## Daphnia magna Flightin (APZ42_015073) [A0A162P5T5]

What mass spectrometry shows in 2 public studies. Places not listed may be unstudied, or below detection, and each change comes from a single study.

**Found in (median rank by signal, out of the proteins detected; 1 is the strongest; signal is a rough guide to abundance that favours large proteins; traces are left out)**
whole body — rank 200 of 4400 (1 study)
whole organism — rank 520 of 2300 (1 study)
gut — rank 2300 of 5000 (1 study)